Title: Wtap Pre-mRNA-splicing regulator WTAP in Rattus norvegicus

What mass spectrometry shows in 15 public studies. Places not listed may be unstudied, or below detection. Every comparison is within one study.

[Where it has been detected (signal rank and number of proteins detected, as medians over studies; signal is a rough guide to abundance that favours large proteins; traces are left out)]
* heart primordium  rank 1800 of 7200 (1 study)
* R28 cells  rank 1600 of 4200 (1 study)
* primitive heart tube  rank 2400 of 7100 (1 study)
* thymus  rank 1900 of 3800 (1 study)
* neurointermediate lobe of pituitary  rank 3400 of 7400 (2 studies, 3000 to 3800)
* Sertoli cells  rank 2900 of 4400 (1 study)
* testis  rank 3200 of 5600 (1 study)
* INS-1 cells  rank 3200 of 4600 (1 study)
* glomerulus  rank 3800 of 6200 (1 study)
* NR8383 cells  rank 3700 of 6000 (1 study)
* spinal cord  rank 4400 of 6900 (2 studies, 4200 to 4600)
* bone marrow mesenchymal stromal cells  rank 4700 of 7300 (1 study)
* INS-1E cells  rank 6800 of 10000 (1 study)

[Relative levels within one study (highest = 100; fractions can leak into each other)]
* fractions of INS-1E cells: nucleus 100, whole 16, membranes 11, cytoplasm 7

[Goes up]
* 3 days of differentiation vs undifferentiated myoblasts [membrane-enriched fraction of rat L6 myoblast cell line differentiated into myotubes]: 1.4-fold (n=3)
* 7-day myotubes vs undifferentiated myoblasts [membrane-enriched fraction of rat L6 myoblast cell line differentiated into myotubes]: 1.5-fold (n=3)

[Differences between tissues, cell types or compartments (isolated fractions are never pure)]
* nucleus vs total lysate [Rattus norvegicus INS-1E cells]: 6-fold higher (n=3)